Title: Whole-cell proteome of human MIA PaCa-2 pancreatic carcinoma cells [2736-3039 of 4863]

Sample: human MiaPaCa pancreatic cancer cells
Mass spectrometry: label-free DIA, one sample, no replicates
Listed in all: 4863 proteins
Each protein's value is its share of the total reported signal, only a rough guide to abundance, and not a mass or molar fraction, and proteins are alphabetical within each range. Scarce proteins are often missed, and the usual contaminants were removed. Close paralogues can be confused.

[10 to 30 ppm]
ABRAXAS2 (BRISC complex subunit Abraxas 2)
ACAD11 (Acyl-CoA dehydrogenase family member 11)
ACAP2 (Arf-GAP with coiled-coil, ANK repeat and PH domain-containing protein 2)
ACSS2 (Acetyl-coenzyme A synthetase, cytoplasmic)
ACTR10 (Actin-related protein 10)
ADA (Adenosine deaminase)
ADGRE5 (Adhesion G protein-coupled receptor E5)
AGL (Glycogen debranching enzyme)
AKAP17A (A-kinase anchor protein 17A)
AKAP8 (A-kinase anchor protein 8)
ALG2 (Alpha-1,3/1,6-mannosyltransferase ALG2)
ALG3 (Dol-P-Man:Man(5)GlcNAc(2)-PP-Dol alpha-1,3-mannosyltransferase)
ANKLE2 (Ankyrin repeat and LEM domain-containing protein 2)
APAF1 (Apoptotic protease-activating factor 1)
APOBEC3B (DNA dC->dU-editing enzyme APOBEC-3B)
APPL1 (DCC-interacting protein 13-alpha)
ARHGAP17 (Rho GTPase-activating protein 17)
ARHGAP35 (Rho GTPase-activating protein 35)
ARL2BP (ADP-ribosylation factor-like protein 2-binding protein)
ARMC1 (Armadillo repeat-containing protein 1)
ARMCX3 (Armadillo repeat-containing X-linked protein 3)
ATG4B (Cysteine protease ATG4B)
ATG5 (Autophagy protein 5)
ATG7 (Ubiquitin-like modifier-activating enzyme ATG7)
ATP6AP1 (V-type proton ATPase subunit S1)
ATP6V0D1 (V-type proton ATPase subunit d 1)
ATP6V1D (V-type proton ATPase subunit D)
ATP6V1F (V-type proton ATPase subunit F)
AUP1 (Lipid droplet-regulating VLDL assembly factor AUP1)
BACC1 (BPTF-associated chromatin complex component 1)
BAZ1A (Bromodomain adjacent to zinc finger domain protein 1A)
BCAR3 (Breast cancer anti-estrogen resistance protein 3)
BCL10 (B-cell lymphoma/leukemia 10)
BDH1 (D-beta-hydroxybutyrate dehydrogenase, mitochondrial)
BICD2 (Protein bicaudal D homolog 2)
BPNT2 (Golgi-resident adenosine 3',5'-bisphosphate 3'-phosphatase)
BRAT1 (Integrator complex assembly factor BRAT1)
BUD31 (Protein BUD31 homolog)
CD276 (CD276 antigen)
CD47 (Leukocyte surface antigen CD47)
CDC40 (Pre-mRNA-processing factor 17)
CDK2 (Cyclin-dependent kinase 2)
CDK7 (Cyclin-dependent kinase 7)
CDK9 (Cyclin-dependent kinase 9)
CENPV (Centromere protein V)
CERT1 (Ceramide transfer protein)
CHCHD2 (Coiled-coil-helix-coiled-coil-helix domain-containing protein 2)
CHD1L (Chromodomain-helicase-DNA-binding protein 1-like)
CHMP2B (Charged multivesicular body protein 2b)
CLPTM1L (Lipid scramblase CLPTM1L)
CNOT9 (CCR4-NOT transcription complex subunit 9)
COA3 (Cytochrome c oxidase assembly factor 3 homolog, mitochondrial)
COPS7B (COP9 signalosome complex subunit 7b)
COX20 (Cytochrome c oxidase assembly protein COX20, mitochondrial)
CRIP2 (Cysteine-rich protein 2)
CSTF2 (Cleavage stimulation factor subunit 2)
CTH (Cystathionine gamma-lyase)
CWC15 (Spliceosome-associated protein CWC15 homolog)
CWC22 (Pre-mRNA-splicing factor CWC22 homolog)
CWC27 (Spliceosome-associated protein CWC27 homolog)
DCAF7 (DDB1- and CUL4-associated factor 7)
DCTD (Deoxycytidylate deaminase)
DCTN4 (Dynactin subunit 4)
DDX31 (ATP-dependent DNA helicase DDX31)
DDX55 (ATP-dependent RNA helicase DDX55)
DHCR24 (Delta(24)-sterol reductase)
DHRS7B (Dehydrogenase/reductase SDR family member 7B)
DIS3L2 (DIS3-like exonuclease 2)
DLGAP5 (Disks large-associated protein 5)
DNAJC3 (DnaJ homolog subfamily C member 3)
DNASE2 (Deoxyribonuclease-2-alpha)
DPYSL3 (Dihydropyrimidinase-related protein 3)
DR1 (Protein Dr1)
EED (Polycomb protein EED)
EHBP1L1 (EH domain-binding protein 1-like protein 1)
EHD4 (EH domain-containing protein 4)
EIF4E2 (Eukaryotic translation initiation factor 4E type 2)
ELOVL5 (Very long chain fatty acid elongase 5)
EMC8 (ER membrane protein complex subunit 8)
ENOPH1 (Enolase-phosphatase E1)
EPHA4 (Ephrin type-A receptor 4)
EPPK1 (Epiplakin)
ERCC6 (DNA excision repair protein ERCC-6)
ERGIC3 (Endoplasmic reticulum-Golgi intermediate compartment protein 3)
ETHE1 (Persulfide dioxygenase ETHE1, mitochondrial)
EXOC8 (Exocyst complex component 8)
EXOSC3 (Exosome complex component RRP40)
EXOSC6 (Exosome complex component MTR3)
EXOSC8 (Exosome complex component RRP43)
FAM114A1 (Protein NOXP20)
FAM98B (Protein FAM98B)
FIS1 (Mitochondrial fission 1 protein)
FKBP11 (Peptidyl-prolyl cis-trans isomerase FKBP11)
FMR1 (Fragile X messenger ribonucleoprotein 1)
FOXRED1 (FAD-dependent oxidoreductase domain-containing protein 1)
GLYR1 (Cytokine-like nuclear factor N-PAC)
GNB1L (Guanine nucleotide-binding protein subunit beta-like protein 1)
GPAT3 (Glycerol-3-phosphate acyltransferase 3)
GPATCH4 (G patch domain-containing protein 4)
GPX4 (Phospholipid hydroperoxide glutathione peroxidase GPX4)
GTF2H2 (General transcription factor IIH subunit 2)
GTF3C1 (General transcription factor 3C polypeptide 1)
GTF3C3 (General transcription factor 3C polypeptide 3)
GTPBP10 (GTP-binding protein 10)
H3C15 (Histone H3.2)
HEATR3 (HEAT repeat-containing protein 3)
HEBP2 (Heme-binding protein 2)
HELZ2 (3'-5' exoribonuclease HELZ2)
HIKESHI (Protein Hikeshi)
HIP1 (Huntingtin-interacting protein 1)
HMCES (Abasic site processing protein HMCES)
HMGCS1 (Hydroxymethylglutaryl-CoA synthase, cytoplasmic)
INPPL1 (Phosphatidylinositol 3,4,5-trisphosphate 5-phosphatase 2)
INTS1 (Integrator complex subunit 1)
INTS13 (Integrator complex subunit 13)
JUP (Junction plakoglobin)
KEAP1 (Kelch-like ECH-associated protein 1)
KLC2 (Kinesin light chain 2)
KPNA1 (Importin subunit alpha-5)
LACTB (Serine beta-lactamase-like protein LACTB, mitochondrial)
LAMTOR2 (Ragulator complex protein LAMTOR2)
LCLAT1 (Lysocardiolipin acyltransferase 1)
LEO1 (RNA polymerase-associated protein LEO1)
LLGL1 (Lethal(2) giant larvae protein homolog 1)
LMAN2L (VIP36-like protein)
LMO7 (LIM domain only protein 7)
LOXL2 (Lysyl oxidase homolog 2)
LRRFIP2 (Leucine-rich repeat flightless-interacting protein 2)
LSM14A (Protein LSM14 homolog A)
LSM2 (U6 snRNA-associated Sm-like protein LSm2)
MAGT1 (Dolichyl-diphosphooligosaccharide--protein glycosyltransferase subunit MAGT1)
MAP1S (Microtubule-associated protein 1S)
MAP4K4 (Mitogen-activated protein kinase kinase kinase kinase 4)
MAPT (Microtubule-associated protein tau)
MARCHF5 (E3 ubiquitin-protein ligase MARCHF5)
METTL3 (N(6)-adenosine-methyltransferase catalytic subunit METTL3)
METTL5 (rRNA N(6)-adenosine-methyltransferase METTL5)
MFN2 (Mitofusin-2)
MOB4 (MOB-like protein phocein)
MPDU1 (Mannose-P-dolichol utilization defect 1 protein)
MRM3 (rRNA methyltransferase 3, mitochondrial)
MRPL15 (Large ribosomal subunit protein uL15m)
MRPL18 (Large ribosomal subunit protein uL18m)
MRPL20 (Large ribosomal subunit protein bL20m)
MRPL21 (Large ribosomal subunit protein bL21m)
MRPL23 (Large ribosomal subunit protein uL23m)
MRPL30 (Large ribosomal subunit protein uL30m)
MRPS15 (Small ribosomal subunit protein uS15m)
MRPS5 (Small ribosomal subunit protein uS5m)
MRPS6 (Small ribosomal subunit protein bS6m)
MT-ND2 (NADH-ubiquinone oxidoreductase chain 2)
MT-ND4 (NADH-ubiquinone oxidoreductase chain 4)
MTAP (S-methyl-5'-thioadenosine phosphorylase)
MTPAP (Poly(A) RNA polymerase, mitochondrial)
MYO1E (Unconventional myosin-Ie)
NACC1 (Nucleus accumbens-associated protein 1)
NCDN (Neurochondrin)
NCOA5 (Nuclear receptor coactivator 5)
NCS1 (Neuronal calcium sensor 1)
NDE1 (Nuclear distribution protein nudE homolog 1)
NDUFA12 (NADH dehydrogenase [ubiquinone] 1 alpha subcomplex subunit 12)
NDUFA3 (NADH dehydrogenase [ubiquinone] 1 alpha subcomplex subunit 3)
NDUFAF4 (NADH dehydrogenase [ubiquinone] 1 alpha subcomplex assembly factor 4)
NDUFAF7 (Protein arginine methyltransferase NDUFAF7, mitochondrial)
NDUFB4 (NADH dehydrogenase [ubiquinone] 1 beta subcomplex subunit 4)
NDUFB5 (NADH dehydrogenase [ubiquinone] 1 beta subcomplex subunit 5, mitochondrial)
NDUFC2 (NADH dehydrogenase [ubiquinone] 1 subunit C2)
NDUFS8 (NADH dehydrogenase [ubiquinone] iron-sulfur protein 8, mitochondrial)
NELFCD (Negative elongation factor C/D)
NIF3L1 (NIF3-like protein 1)
NOL3 (Nucleolar protein 3)
NPEPL1 (Probable aminopeptidase NPEPL1)
NQO2 (Ribosyldihydronicotinamide dehydrogenase [quinone])
NUDT16 (U8 snoRNA-decapping enzyme)
NUDT9 (ADP-ribose pyrophosphatase, mitochondrial)
OCIAD2 (OCIA domain-containing protein 2)
ORC2 (Origin recognition complex subunit 2)
ORC5 (Origin recognition complex subunit 5)
P3H3 (Prolyl 3-hydroxylase 3)
PALD1 (Paladin)
PALM (Paralemmin-1)
PAM16 (Mitochondrial import inner membrane translocase subunit TIM16)
PATL1 (Protein PAT1 homolog 1)
PDE6D (Retinal rod rhodopsin-sensitive cGMP 3',5'-cyclic phosphodiesterase subunit delta)
PEF1 (Peflin)
PGGT1B (Geranylgeranyl transferase type-1 subunit beta)
PHIP (PH-interacting protein)
PHLDA1 (Pleckstrin homology-like domain family A member 1)
PHLDB2 (Pleckstrin homology-like domain family B member 2)
PIGS (GPI-anchor transamidase component PIGS)
PIK3C2A (Phosphatidylinositol 4-phosphate 3-kinase C2 domain-containing subunit alpha)
PIK3R4 (Phosphoinositide 3-kinase regulatory subunit 4)
PIP4K2A (Phosphatidylinositol 5-phosphate 4-kinase type-2 alpha)
PITPNA (Phosphatidylinositol transfer protein alpha isoform)
PKN1 (Serine/threonine-protein kinase N1)
PLAU (Urokinase-type plasminogen activator)
PLD3 (5'-3' exonuclease PLD3)
PNPO (Pyridoxine-5'-phosphate oxidase)
POGZ (Pogo transposable element with ZNF domain)
POLR1D (DNA-directed RNA polymerases I and III subunit RPAC2)
POLR2G (DNA-directed RNA polymerase II subunit RPB7)
POLR2L (DNA-directed RNA polymerases I, II, and III subunit RPABC5)
POLRMT (DNA-directed RNA polymerase, mitochondrial)
PPFIBP1 (Liprin-beta-1)
PPIC (Peptidyl-prolyl cis-trans isomerase C)
PPIL3 (Peptidyl-prolyl cis-trans isomerase-like 3)
PPM1A (Protein phosphatase 1A)
PPP1R8 (Nuclear inhibitor of protein phosphatase 1)
PPP2R1B (Serine/threonine-protein phosphatase 2A 65 kDa regulatory subunit A beta isoform)
PPP3CA (Protein phosphatase 3 catalytic subunit alpha)
PRIM1 (DNA primase small subunit)
PRRC1 (Protein PRRC1)
PSME4 (Proteasome activator complex subunit 4)
PTBP3 (Polypyrimidine tract-binding protein 3)
PTPN23 (Tyrosine-protein phosphatase non-receptor type 23)
PTPRK (Receptor-type tyrosine-protein phosphatase kappa)
PUDP (Pseudouridine-5'-phosphatase)
PURA (Transcriptional activator protein Pur-alpha)
QTRT1 (Queuine tRNA-ribosyltransferase catalytic subunit 1)
RAB18 (Ras-related protein Rab-18)
RAB31 (Ras-related protein Rab-31)
RABGGTB (Geranylgeranyl transferase type-2 subunit beta)
RABL6 (Rab-like protein 6)
RALA (Ras-related protein Ral-A)
RAPH1 (Ras-associated and pleckstrin homology domains-containing protein 1)
RB1 (Retinoblastoma-associated protein)
RBCK1 (RanBP-type and C3HC4-type zinc finger-containing protein 1)
RBM12B (RNA-binding protein 12B)
RBM15 (RNA-binding protein 15)
RCC1L (RCC1-like G exchanging factor-like protein)
RDH14 (Retinol dehydrogenase 14)
RFT1 (Man(5)GlcNAc(2)-PP-dolichol translocation protein RFT1)
RIDA (2-iminobutanoate/2-iminopropanoate deaminase)
RIOX2 (Ribosomal oxygenase 2)
RIPK1 (Receptor-interacting serine/threonine-protein kinase 1)
RIPOR1 (Rho family-interacting cell polarization regulator 1)
RMDN1 (Regulator of microtubule dynamics protein 1)
RNASEH2B (Ribonuclease H2 subunit B)
RNF181 (E3 ubiquitin-protein ligase RNF181)
RSL24D1 (Probable ribosome biogenesis protein RLP24)
SAAL1 (Protein SAAL1)
SAFB2 (Scaffold attachment factor B2)
SCAF1 (Splicing factor, arginine/serine-rich 19)
SCCPDH (Saccharopine dehydrogenase-like oxidoreductase)
SDAD1 (Protein SDA1 homolog)
SEC24A (Protein transport protein Sec24A)
SEL1L (Protein sel-1 homolog 1)
SEPTIN6 (Septin-6)
SF3B6 (Splicing factor 3B subunit 6)
SHTN1 (Shootin-1)
SLC35A4 (SLC35A4 upstream open reading frame protein)
SLC35F6 (Solute carrier family 35 member F6)
SMAD4 (Mothers against decapentaplegic homolog 4)
SPCS3 (Signal peptidase complex subunit 3)
SPOUT1 (28S rRNA (uridine-N(3))-methyltransferase)
SPRYD4 (SPRY domain-containing protein 4)
SPTBN2 (Spectrin beta chain, non-erythrocytic 2)
SRC (Proto-oncogene tyrosine-protein kinase Src)
SRXN1 (Sulfiredoxin-1)
STAT5B (Signal transducer and activator of transcription 5B)
STK10 (Serine/threonine-protein kinase 10)
STK24 (Serine/threonine-protein kinase 24)
STK38 (Serine/threonine-protein kinase 38)
STK39 (STE20/SPS1-related proline-alanine-rich protein kinase)
STRN (Striatin)
STX7 (Syntaxin-7)
SURF6 (Surfeit locus protein 6)
SVIL (Supervillin)
TACC2 (Transforming acidic coiled-coil-containing protein 2)
TAP2 (Antigen peptide transporter 2)
TATDN1 (Deoxyribonuclease TATDN1)
TAX1BP3 (Tax1-binding protein 3)
TFAP2A (Transcription factor AP-2-alpha)
THBS1 (Thrombospondin-1)
TIMM23 (Mitochondrial import inner membrane translocase subunit Tim23)
TIMM8B (Mitochondrial import inner membrane translocase subunit Tim8 B)
TIMMDC1 (Complex I assembly factor TIMMDC1, mitochondrial)
TMED1 (Transmembrane emp24 domain-containing protein 1)
TMED3 (Transmembrane emp24 domain-containing protein 3)
TMEM11 (Transmembrane protein 11, mitochondrial)
TOLLIP (Toll-interacting protein)
TOR4A (Torsin-4A)
TRADD (Tumor necrosis factor receptor type 1-associated DEATH domain protein)
TRAF2 (TNF receptor-associated factor 2)
TRAPPC5 (Trafficking protein particle complex subunit 5)
UBE2D1 (Ubiquitin-conjugating enzyme E2 D1)
UBE2G2 (Ubiquitin-conjugating enzyme E2 G2)
UBL4A (Ubiquitin-like protein 4A)
UBP1 (Upstream-binding protein 1)
UBQLN2 (Ubiquilin-2)
UBR1 (E3 ubiquitin-protein ligase UBR1)
UFC1 (Ubiquitin-fold modifier-conjugating enzyme 1)
UPF2 (Regulator of nonsense transcripts 2)
UTP3 (Something about silencing protein 10)
UTRN (Utrophin)
VPS28 (Vacuolar protein sorting-associated protein 28 homolog)
WASL (Actin nucleation-promoting factor WASL)
WDR70 (WD repeat-containing protein 70)
WDR74 (WD repeat-containing protein 74)
WTAP (Pre-mRNA-splicing regulator WTAP)
YES1 (Tyrosine-protein kinase Yes)
YTHDF1 (YTH domain-containing family protein 1)
ZC3H4 (Zinc finger CCCH domain-containing protein 4)
ZC3HC1 (Zinc finger C3HC-type protein 1)